## Proteome of IL-4-polarised (M2-like) mouse bone marrow-derived macrophages (rows 1–318 of 1592)

Bone marrow cells from C57BL/6 female mice were grown with M-CSF to become macrophages, then stimulated with interleukin-4 for 24 hours to give an M2-like, alternatively activated state. Whole-cell lysates were analysed by label-free shotgun proteomics. M2-like macrophages are used as a model of the immunosuppressive macrophages found in tumours.

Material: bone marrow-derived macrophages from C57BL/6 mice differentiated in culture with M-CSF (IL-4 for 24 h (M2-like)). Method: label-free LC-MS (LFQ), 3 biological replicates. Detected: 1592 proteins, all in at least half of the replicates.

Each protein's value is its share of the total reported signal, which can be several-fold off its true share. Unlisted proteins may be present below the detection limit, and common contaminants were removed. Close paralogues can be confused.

• Actg1 – Actin, cytoplasmic 2 [P63260] [5.3%]
• S100a4 – Protein S100-A4 [P07091] [2.6%]
• Gapdh – Glyceraldehyde-3-phosphate dehydrogenase [P16858] [2.4%]
• Prdx4 – Peroxiredoxin-4 [O08807] [1.5%]
• Pkm – Pyruvate kinase PKM [P52480] [1.3%]
• Vim – Vimentin [P20152] [1.2%]
• Eef1a1 – Elongation factor 1-alpha 1 [P10126] [1.2%]
• Prdx1 – Peroxiredoxin-1 [P35700] [1.1%]
• Cfl1 – Cofilin-1 [P18760] [0.98%]
• Lgals1 – Galectin-1 [P16045] [0.92%]
• Tubb5 – Tubulin beta-5 chain [P99024] [0.86%]
• Capg – Macrophage-capping protein [P24452] [0.79%]
• Cap1 – Adenylyl cyclase-associated protein 1 [P40124] [0.76%]
• Lgals3 – Galectin-3 [P16110] [0.76%]
• Eno1 – Alpha-enolase [P17182] [0.75%]
• Ctsb – Cathepsin B [P10605] [0.75%]
• Gpnmb – Transmembrane glycoprotein NMB [Q99P91] [0.73%]
• Lcp1 – Plastin-2 [Q61233] [0.68%]
• Ppia – Peptidyl-prolyl cis-trans isomerase A [P17742] [0.66%]
• Aldoa – Fructose-bisphosphate aldolase A [P05064] [0.65%]
• Pgd – 6-phosphogluconate dehydrogenase, decarboxylating [Q9DCD0] [0.64%]
• Hsp90ab1 – Heat shock protein HSP 90-beta [P11499] [0.63%]
• Lyz2 – Lysozyme C-2 [P08905] [0.58%]
• Tuba1b – Tubulin alpha-1B chain [P05213] [0.58%]
• Pfn1 – Profilin-1 [P62962] [0.58%]
• Hspa8 – Heat shock cognate 71 kDa protein [P63017] [0.57%]
• Fabp5 – Fatty acid-binding protein 5 [Q05816] [0.55%]
• Anxa1 – Annexin A1 [P10107] [0.54%]
• Sh3bgrl3 – SH3 domain-binding glutamic acid-rich-like protein 3 [Q91VW3] [0.54%]
• Ctsd – Cathepsin D [P18242] [0.53%]
• Tubb4b/Tubb4a – Tubulin beta-4B chain [P68372] [0.53%]
• Ldha – L-lactate dehydrogenase A chain [P06151] [0.53%]
• Ctss – Cathepsin S [O70370] [0.53%]
• Rab7a – Ras-related protein Rab-7a [P51150] [0.5%]
• Atp5f1b – ATP synthase F(1) complex catalytic subunit beta, mitochondrial [P56480] [0.49%]
• Akr1a1 – Aldo-keto reductase family 1 member A1 [Q9JII6] [0.47%]
• Anxa5 – Annexin A5 [P48036] [0.47%]
• Esd – S-formylglutathione hydrolase [Q9R0P3] [0.46%]
• Iqgap1 – Ras GTPase-activating-like protein IQGAP1 [Q9JKF1] [0.44%]
• Ckb – Creatine kinase B-type [Q04447] [0.43%]
• Pgam1 – Phosphoglycerate mutase 1 [Q9DBJ1] [0.43%]
• Arhgdia – Rho GDP-dissociation inhibitor 1 [Q99PT1] [0.41%]
• Tkt – Transketolase [P40142] [0.41%]
• Atp5f1a – ATP synthase F(1) complex subunit alpha, mitochondrial [Q03265] [0.41%]
• Ahnak – Protein Ahnak [E9Q616] [0.41%]
• Anxa4 – Annexin A4 [P97429] [0.38%]
• Cstb – Cystatin-B [Q62426] [0.38%]
• Arpc4 – Actin-related protein 2/3 complex subunit 4 [P59999] [0.36%]
• Hspa5 – Endoplasmic reticulum chaperone BiP [P20029] [0.35%]
• Cotl1 – Coactosin-like protein [Q9CQI6] [0.34%]
• Pnp – Purine nucleoside phosphorylase [P23492] [0.33%]
• Msn – Moesin [P26041] [0.33%]
• Cndp2 – Cytosolic non-specific dipeptidase [Q9D1A2] [0.32%]
• Tln1 – Talin-1 [P26039] [0.32%]
• Actr3 – Actin-related protein 3 [Q99JY9] [0.31%]
• Eef2 – Elongation factor 2 [P58252] [0.31%]
• Aldh2 – Aldehyde dehydrogenase, mitochondrial [P47738] [0.3%]
• Gnb2 – Guanine nucleotide-binding protein G(I)/G(S)/G(T) subunit beta-2 [P62880] [0.3%]
• Atp6v1g1 – V-type proton ATPase subunit G 1 [Q9CR51] [0.28%]
• Ttn – Titin [A2ASS6] [0.28%]
• Mdh2 – Malate dehydrogenase, mitochondrial [P08249] [0.28%]
• Hk3 – Hexokinase-3 [Q3TRM8] [0.28%]
• Atp6v1b2 – V-type proton ATPase subunit B, brain isoform [P62814] [0.28%]
• Pgk1 – Phosphoglycerate kinase 1 [P09411] [0.28%]
• Canx – Calnexin [P35564] [0.28%]
• Clic1 – Chloride intracellular channel protein 1 [Q9Z1Q5] [0.27%]
• Nceh1 – Neutral cholesterol ester hydrolase 1 [Q8BLF1] [0.27%]
• Cltc – Clathrin heavy chain 1 [Q68FD5] [0.27%]
• Rab1 – Ras-related protein Rab-1A [Q5SW88] [0.27%]
• Atp6v1a – V-type proton ATPase catalytic subunit A [P50516] [0.26%]
• Tmsb4x – Thymosin beta-4 [P20065] [0.25%]
• Vat1 – Synaptic vesicle membrane protein VAT-1 homolog [Q62465] [0.25%]
• Blvrb – Flavin reductase (NADPH) [Q923D2] [0.25%]
• Prdx5 – Peroxiredoxin-5, mitochondrial [P99029] [0.24%]
• Sod2 – Superoxide dismutase [Mn], mitochondrial [P09671] [0.24%]
• Hsp90b1 – Endoplasmin [P08113] [0.23%]
• Ywhaz – 14-3-3 protein zeta/delta [P63101] [0.22%]
• Rnh1 – Ribonuclease inhibitor [Q91VI7] [0.22%]
• Cat – Catalase [P24270] [0.22%]
• Eif4a1 – Eukaryotic initiation factor 4A-I [P60843] [0.22%]
• Pdia6 – Protein disulfide-isomerase A6 [Q922R8] [0.21%]
• Ahnak2 – Protein Ahnak2 [F7CVJ5] [0.21%]
• Uba1 – Ubiquitin-like modifier-activating enzyme 1 [Q02053] [0.2%]
• Gsn – Gelsolin [P13020] [0.2%]
• Ywhae – 14-3-3 protein epsilon [P62259] [0.2%]
• Prdx2 – Peroxiredoxin-2 [Q61171] [0.2%]
• Pdia3 – Protein disulfide-isomerase A3 [P27773] [0.2%]
• Itgb2 – Integrin beta-2 [P11835] [0.19%]
• Lipa – Lysosomal acid lipase/cholesteryl ester hydrolase [Q9Z0M5] [0.19%]
• Rpl11 – Large ribosomal subunit protein uL5 [Q9CXW4] [0.19%]
• Taldo1 – Transaldolase [Q93092] [0.19%]
• Rpsa – Small ribosomal subunit protein uS2 [P14206] [0.18%]
• Prkar1a – cAMP-dependent protein kinase type I-alpha regulatory subunit [Q9DBC7] [0.18%]
• Atp6v1e1 – V-type proton ATPase subunit E 1 [P50518] [0.18%]
• Ptgr1 – Prostaglandin reductase 1 [Q91YR9] [0.18%]
• Vcp – Transitional endoplasmic reticulum ATPase [Q01853] [0.18%]
• Capza2 – F-actin-capping protein subunit alpha-2 [P47754] [0.18%]
• Flna – Filamin-A [Q8BTM8] [0.18%]
• Slc25a5 – ADP/ATP translocase 2 [P51881] [0.18%]
• Rtn4 – Reticulon-4 [Q99P72] [0.18%]
• Dbi – Acyl-CoA-binding protein [P31786] [0.17%]
• Ywhag – 14-3-3 protein gamma [P61982] [0.17%]
• Arg1 – Arginase-1 [Q61176] [0.17%]
• Wdr1 – WD repeat-containing protein 1 [O88342] [0.17%]
• Myh9 – Myosin-9 [Q8VDD5] [0.16%]
• Ostf1 – Osteoclast-stimulating factor 1 [Q62422] [0.16%]
• Pld4 – 5'-3' exonuclease PLD4 [Q8BG07] [0.16%]
• Sod1 – Superoxide dismutase [Cu-Zn] [P08228] [0.16%]
• Fermt3 – Fermitin family homolog 3 [Q8K1B8] [0.16%]
• Tpm3 – Tropomyosin alpha-3 chain [P21107] [0.16%]
• Txn – Thioredoxin [P10639] [0.16%]
• Isg15 – Ubiquitin-like protein ISG15 [Q64339] [0.16%]
• Dpysl2 – Dihydropyrimidinase-related protein 2 [O08553] [0.16%]
• Akr1b1 – Aldo-keto reductase family 1 member B1 [P45376] [0.16%]
• Cd36 – Platelet glycoprotein 4 [Q08857] [0.16%]
• Gstm1 – Glutathione S-transferase Mu 1 [P10649] [0.16%]
• Actr2 – Actin-related protein 2 [P61161] [0.16%]
• Rpn1 – Dolichyl-diphosphooligosaccharide--protein glycosyltransferase subunit 1 [Q91YQ5] [0.16%]
• Pebp1 – Phosphatidylethanolamine-binding protein 1 [P70296] [0.15%]
• Rpl27a – Large ribosomal subunit protein uL15 [P14115] [0.15%]
• Atox1 – Copper transport protein ATOX1 [O08997] [0.15%]
• Rap1b – Ras-related protein Rap-1b [Q99JI6] [0.15%]
• Anxa2 – Annexin A2 [P07356] [0.15%]
• Chil3 – Chitinase-like protein 3 [O35744] [0.15%]
• Uap1l1 – UDP-N-acetylhexosamine pyrophosphorylase-like protein 1 [Q3TW96] [0.15%]
• Rab6a – Ras-related protein Rab-6A [P35279] [0.15%]
• P4hb – Protein disulfide-isomerase [P09103] [0.15%]
• Rpl6 – Large ribosomal subunit protein eL6 [P47911] [0.15%]
• Rpl12 – Large ribosomal subunit protein uL11 [P35979] [0.14%]
• Rps28 – Small ribosomal subunit protein eS28 [P62858] [0.14%]
• Vwa5a – von Willebrand factor A domain-containing protein 5A [Q99KC8] [0.14%]
• Gdi2 – Rab GDP dissociation inhibitor beta [Q61598] [0.14%]
• Rps5 – Small ribosomal subunit protein uS7 [P97461] [0.14%]
• Rplp2 – Large ribosomal subunit protein P2 [P99027] [0.14%]
• Acaa1a/Acaa1b – 3-ketoacyl-CoA thiolase A, peroxisomal [Q921H8] [0.14%]
• Arpc5 – Actin-related protein 2/3 complex subunit 5 [Q9CPW4] [0.14%]
• Ywhah – 14-3-3 protein eta [P68510] [0.14%]
• Flii – Protein flightless-1 homolog [Q9JJ28] [0.13%]
• Rps13 – Small ribosomal subunit protein uS15 [P62301] [0.13%]
• Idh1 – Isocitrate dehydrogenase [NADP] cytoplasmic [O88844] [0.13%]
• Xdh – Xanthine dehydrogenase/oxidase [Q00519] [0.13%]
• Rps25 – Small ribosomal subunit protein eS25 [P62852] [0.13%]
• Actn1 – Alpha-actinin-1 [Q7TPR4] [0.13%]
• Myl6 – Myosin light polypeptide 6 [Q60605] [0.13%]
• Rpl23 – Large ribosomal subunit protein uL14 [P62830] [0.13%]
• Prdx6 – Peroxiredoxin-6 [O08709] [0.13%]
• G6pdx – Glucose-6-phosphate 1-dehydrogenase X [Q00612] [0.13%]
• Cd68 – Macrosialin [P31996] [0.13%]
• Ppp2r1a – Serine/threonine-protein phosphatase 2A 65 kDa regulatory subunit A alpha isoform [Q76MZ3] [0.13%]
• Gnb1 – Guanine nucleotide-binding protein G(I)/G(S)/G(T) subunit beta-1 [P62874] [0.13%]
• Gnai2 – Guanine nucleotide-binding protein G(i) subunit alpha-2 [P08752] [0.13%]
• Rpl7a – Large ribosomal subunit protein eL8 [P12970] [0.13%]
• Sfxn3 – Sideroflexin-3 [Q91V61] [0.13%]
• Rps16 – Small ribosomal subunit protein uS9 [P14131] [0.13%]
• Rpl7 – Large ribosomal subunit protein uL30 [P14148] [0.13%]
• Acod1 – Cis-aconitate decarboxylase [P54987] [0.13%]
• Coro1a – Coronin-1A [O89053] [0.12%]
• Rps27a/Uba52/Ubb/… – Ubiquitin-ribosomal protein eS31 fusion protein [P62983] [0.12%]
• Rpl18 – Large ribosomal subunit protein eL18 [P35980] [0.12%]
• Rps3a – Small ribosomal subunit protein eS1 [P97351] [0.12%]
• Npc2 – NPC intracellular cholesterol transporter 2 [Q9Z0J0] [0.12%]
• Atp1b3 – Sodium/potassium-transporting ATPase subunit beta-3 [P97370] [0.12%]
• Itgam – Integrin alpha-M [P05555] [0.12%]
• Hspa9 – Stress-70 protein, mitochondrial [P38647] [0.12%]
• Hspd1 – 60 kDa heat shock protein, mitochondrial [P63038] [0.12%]
• Anpep – Aminopeptidase N [P97449] [0.12%]
• Esyt1 – Extended synaptotagmin-1 [Q3U7R1] [0.12%]
• Rpn2 – Dolichyl-diphosphooligosaccharide--protein glycosyltransferase subunit 2 [Q9DBG6] [0.12%]
• Ftl1 – Ferritin light chain 1 [P29391] [0.12%]
• Arhgdib – Rho GDP-dissociation inhibitor 2 [Q61599] [0.12%]
• Hint1 – Adenosine 5'-monophosphoramidase HINT1 [P70349] [0.12%]
• Pcbp1 – Poly(rC)-binding protein 1 [P60335] [0.11%]
• Mif – Macrophage migration inhibitory factor [P34884] [0.11%]
• Hnrnpk – Heterogeneous nuclear ribonucleoprotein K [P61979] [0.11%]
• Atp1a1 – Sodium/potassium-transporting ATPase subunit alpha-1 [Q8VDN2] [0.11%]
• Snx5 – Sorting nexin-5 [Q9D8U8] [0.11%]
• Calr – Calreticulin [P14211] [0.11%]
• Rplp1 – Large ribosomal subunit protein P1 [P47955] [0.11%]
• Samhd1 – Deoxynucleoside triphosphate triphosphohydrolase SAMHD1 [Q60710] [0.11%]
• Arpc2 – Actin-related protein 2/3 complex subunit 2 [Q9CVB6] [0.11%]
• Cct6a – T-complex protein 1 subunit zeta [P80317] [0.11%]
• Tuba1c/Tuba8 – Tubulin alpha-1C chain [P68373] [0.11%]
• Nme2/Nme1 – Nucleoside diphosphate kinase B [Q01768] [0.11%]
• Nampt – Nicotinamide phosphoribosyltransferase [Q99KQ4] [0.11%]
• Por – NADPH--cytochrome P450 reductase [P37040] [0.11%]
• Tpi1 – Triosephosphate isomerase [P17751] [0.11%]
• Got2 – Aspartate aminotransferase, mitochondrial [P05202] [0.11%]
• Acadl – Long-chain specific acyl-CoA dehydrogenase, mitochondrial [P51174] [0.11%]
• Eif5a – Eukaryotic translation initiation factor 5A-1 [P63242] [0.11%]
• Hnrnpa2b1 – Heterogeneous nuclear ribonucleoproteins A2/B1 [O88569] [0.11%]
• Mtco2 – Cytochrome c oxidase subunit 2 [P00405] [0.11%]
• Cyb5r3 – NADH-cytochrome b5 reductase 3 [Q9DCN2] [0.11%]
• Rps3 – Small ribosomal subunit protein uS3 [P62908] [0.11%]
• Tpt1 – Translationally-controlled tumor protein [P63028] [0.11%]
• Rack1 – Small ribosomal subunit protein RACK1 [P68040] [0.11%]
• Aprt – Adenine phosphoribosyltransferase [P08030] [0.1%]
• Capza1 – F-actin-capping protein subunit alpha-1 [P47753] [0.1%]
• Glrx – Glutaredoxin-1 [Q9QUH0] [0.1%]
• H2-D1/H2-L – H-2 class I histocompatibility antigen, D-B alpha chain [P01899] [0.1%]
• Creg1 – Protein CREG1 [O88668] [0.1%]
• Arpc3 – Actin-related protein 2/3 complex subunit 3 [Q9JM76] [0.1%]
• Mdh1 – Malate dehydrogenase, cytoplasmic [P14152] [0.1%]
• Fabp4 – Fatty acid-binding protein, adipocyte [P04117] [0.098%]
• Rac2 – Ras-related C3 botulinum toxin substrate 2 [Q05144] [0.098%]
• Hnrnpu – Heterogeneous nuclear ribonucleoprotein U [Q8VEK3] [0.098%]
• Gpi – Glucose-6-phosphate isomerase [P06745] [0.097%]
• Rplp0 – Large ribosomal subunit protein uL10 [P14869] [0.097%]
• Lgals3bp – Galectin-3-binding protein [Q07797] [0.097%]
• Vdac2 – Non-selective voltage-gated ion channel VDAC2 [Q60930] [0.096%]
• Prkcd – Protein kinase C delta type [P28867] [0.096%]
• Rbm25 – RNA-binding protein 25 [B2RY56] [0.095%]
• Coro1c – Coronin-1C [Q9WUM4] [0.095%]
• Pycard – Apoptosis-associated speck-like protein containing a CARD [Q9EPB4] [0.095%]
• Rhog – Rho-related GTP-binding protein RhoG [P84096] [0.095%]
• Vps35 – Vacuolar protein sorting-associated protein 35 [Q9EQH3] [0.094%]
• Efhd2 – EF-hand domain-containing protein D2 [Q9D8Y0] [0.093%]
• Rpl22 – Large ribosomal subunit protein eL22 [P67984] [0.091%]
• Rps6 – Small ribosomal subunit protein eS6 [P62754] [0.091%]
• Rpl4 – Large ribosomal subunit protein uL4 [Q9D8E6] [0.091%]
• Eef1g – Elongation factor 1-gamma [Q9D8N0] [0.09%]
• Ptpn6 – Tyrosine-protein phosphatase non-receptor type 6 [P29351] [0.09%]
• Tagln2 – Transgelin-2 [Q9WVA4] [0.09%]
• Rpl17 – Large ribosomal subunit protein uL22 [Q9CPR4] [0.089%]
• Glud1 – Glutamate dehydrogenase 1, mitochondrial [P26443] [0.089%]
• Serpinb6 – Serpin B6 [Q60854] [0.089%]
• Erp29 – Endoplasmic reticulum resident protein 29 [P57759] [0.089%]
• Rpl30 – Large ribosomal subunit protein eL30 [P62889] [0.089%]
• Psma5 – Proteasome subunit alpha type-5 [Q9Z2U1] [0.088%]
• Gbp2 – Guanylate-binding protein 2 [Q9Z0E6] [0.088%]
• Phb2 – Prohibitin-2 [O35129] [0.087%]
• Cs – Citrate synthase, mitochondrial [Q9CZU6] [0.087%]
• Akr1b8 – Aldose reductase-related protein 2 [P45377] [0.087%]
• Mtpn – Myotrophin [P62774] [0.086%]
• Ppp1r12a – Protein phosphatase 1 regulatory subunit 12A [Q9DBR7] [0.085%, seen in 2 of 3]
• Pdxk – Pyridoxal kinase [Q8K183] [0.085%]
• Cd180 – CD180 antigen [Q62192] [0.085%]
• Rps4x – Small ribosomal subunit protein eS4 [P62702] [0.085%]
• Cdc42 – Cell division control protein 42 homolog [P60766] [0.084%]
• Rps8 – Small ribosomal subunit protein eS8 [P62242] [0.083%]
• Snx2 – Sorting nexin-2 [Q9CWK8] [0.083%]
• Arpc1b – Actin-related protein 2/3 complex subunit 1B [Q9WV32] [0.082%]
• Npc1 – NPC intracellular cholesterol transporter 1 [O35604] [0.082%]
• Arf1 – ADP-ribosylation factor 1 [P84078] [0.082%]
• Psma7 – Proteasome subunit alpha type-7 [Q9Z2U0] [0.081%]
• Atp5mg – ATP synthase F(0) complex subunit g, mitochondrial [Q9CPQ8] [0.081%]
• Ran – GTP-binding nuclear protein Ran [P62827] [0.081%]
• Prep – Prolyl endopeptidase [Q9QUR6] [0.081%]
• Mvp – Major vault protein [Q9EQK5] [0.081%]
• Rpl5 – Large ribosomal subunit protein uL18 [P47962] [0.081%]
• Txnrd1 – Thioredoxin reductase 1, cytoplasmic [Q9JMH6] [0.08%]
• Rab5c – Ras-related protein Rab-5C [P35278] [0.08%]
• Plec – Plectin [Q9QXS1] [0.08%]
• Lasp1 – LIM and SH3 domain protein 1 [Q61792] [0.08%]
• Abracl – Costars family protein ABRACL [Q4KML4] [0.08%]
• Ube2l3 – Ubiquitin-conjugating enzyme E2 L3 [P68037] [0.079%]
• Cmpk2 – UMP-CMP kinase 2, mitochondrial [Q3U5Q7] [0.078%]
• Rps18 – Small ribosomal subunit protein uS13 [P62270] [0.078%]
• Dync1h1 – Cytoplasmic dynein 1 heavy chain 1 [Q9JHU4] [0.078%]
• Blvra – Biliverdin reductase A [Q9CY64] [0.077%]
• Lrrc59 – Leucine-rich repeat-containing protein 59 [Q922Q8] [0.077%]
• Ehd4 – EH domain-containing protein 4 [Q9EQP2] [0.077%]
• Atp5po – ATP synthase peripheral stalk subunit OSCP, mitochondrial [Q9DB20] [0.076%]
• Cct2 – T-complex protein 1 subunit beta [P80314] [0.076%]
• Ddost – Dolichyl-diphosphooligosaccharide--protein glycosyltransferase 48 kDa subunit [O54734] [0.076%]
• Rps26 – Small ribosomal subunit protein eS26 [P62855] [0.076%]
• Cct5 – T-complex protein 1 subunit epsilon [P80316] [0.076%]
• Ugt1a7 – UDP-glucuronosyltransferase 1A7 [Q6ZQM8] [0.075%]
• Myo1f – Unconventional myosin-If [P70248] [0.075%]
• Nono – Non-POU domain-containing octamer-binding protein [Q99K48] [0.074%]
• Pcbp2 – Poly(rC)-binding protein 2 [Q61990] [0.074%]
• Psma4 – Proteasome subunit alpha type-4 [Q9R1P0] [0.073%]
• Stat1 – Signal transducer and activator of transcription 1 [P42225] [0.073%]
• Dusp3 – Dual specificity protein phosphatase 3 [Q9D7X3] [0.073%]
• Usp14 – Ubiquitin carboxyl-terminal hydrolase 14 [Q9JMA1] [0.073%]
• Capzb – F-actin-capping protein subunit beta [P47757] [0.072%]
• Myl12b – Myosin regulatory light chain 12B [Q3THE2] [0.072%]
• Hspe1 – 10 kDa heat shock protein, mitochondrial [Q64433] [0.072%]
• Hmox1 – Heme oxygenase 1 [P14901] [0.072%]
• Rps14 – Small ribosomal subunit protein uS11 [P62264] [0.072%]
• Eef1b – Elongation factor 1-beta [O70251] [0.071%]
• H2-K1 – H-2 class I histocompatibility antigen, K-B alpha chain [P01901] [0.071%]
• Oxct1 – Succinyl-CoA:3-ketoacid coenzyme A transferase 1, mitochondrial [Q9D0K2] [0.071%]
• Psme1 – Proteasome activator complex subunit 1 [P97371] [0.071%]
• Etfa – Electron transfer flavoprotein subunit alpha, mitochondrial [Q99LC5] [0.071%]
• Sgpl1 – Sphingosine-1-phosphate lyase 1 [Q8R0X7] [0.071%]
• Rab11b/Rab11a – Ras-related protein Rab-11B [P46638] [0.07%]
• Aco2 – Aconitate hydratase, mitochondrial [Q99KI0] [0.07%]
• Mpeg1 – Macrophage-expressed gene 1 protein [A1L314] [0.07%]
• Rab10 – Ras-related protein Rab-10 [P61027] [0.07%]
• Tcirg1 – V-type proton ATPase subunit a [Q9JHF5] [0.07%]
• Ctsa – Lysosomal protective protein [P16675] [0.07%]
• Cycs – Cytochrome c, somatic [P62897] [0.07%]
• H2ac12/H2aj/H2ac15/… – Histone H2A type 1-H [Q8CGP6] [0.07%]
• Tubb2b – Tubulin beta-2B chain [Q9CWF2] [0.07%]
• Hnrnpf – Heterogeneous nuclear ribonucleoprotein F [Q9Z2X1] [0.069%]
• Hexa – Beta-hexosaminidase subunit alpha [P29416] [0.068%]
• Atp5mf – ATP synthase F(0) complex subunit f, mitochondrial [P56135] [0.068%]
• Rps2 – Small ribosomal subunit protein uS5 [P25444] [0.067%]
• Gsr – Glutathione reductase, mitochondrial [P47791] [0.067%]
• Hsd17b11 – Estradiol 17-beta-dehydrogenase 11 [Q9EQ06] [0.066%]
• Hsp90aa1 – Heat shock protein HSP 90-alpha [P07901] [0.066%]
• Got1 – Aspartate aminotransferase, cytoplasmic [P05201] [0.066%]
• H2bu2/Hist1h2bp/H2bc12/… – H2B.U histone 2 [Q9D2U9] [0.066%]
• Rps19 – Small ribosomal subunit protein eS19 [Q9CZX8] [0.066%]
• Cct3 – T-complex protein 1 subunit gamma [P80318] [0.066%]
• Atp6v1h – V-type proton ATPase subunit H [Q8BVE3] [0.065%]
• Hspa4 – Heat shock 70 kDa protein 4 [Q61316] [0.065%]
• Niban2 – Protein Niban 2 [Q8R1F1] [0.065%]
• Slc25a3 – Solute carrier family 25 member 3 [Q8VEM8] [0.065%]
• Ncf2 – Neutrophil cytosol factor 2 [O70145] [0.065%]
• Tgm2 – Protein-glutamine gamma-glutamyltransferase 2 [P21981] [0.064%]
• Atp6v1c1 – V-type proton ATPase subunit C 1 [Q9Z1G3] [0.064%]
• Cox6b1 – Cytochrome c oxidase subunit 6B1 [P56391] [0.064%]
• Ifit1 – Antiviral innate immune response effector IFIT1 [Q64282] [0.063%]
• Psma6 – Proteasome subunit alpha type-6 [Q9QUM9] [0.063%]
• Etfb – Electron transfer flavoprotein subunit beta [Q9DCW4] [0.063%]
• Sirpa – Tyrosine-protein phosphatase non-receptor type substrate 1 [P97797] [0.063%]
• Osbpl8 – Oxysterol-binding protein-related protein 8 [B9EJ86] [0.063%]

Besides cytoskeletal and glycolytic proteins, the most abundant proteins include lysosomal enzymes such as cathepsins B, D and S and lysozyme (Lyz2), consistent with the highly degradative lysosomes attributed to M2-like macrophages. Gpnmb, galectin-3 and macrophage-capping protein (Capg), which are typical of cultured macrophages, also rank high.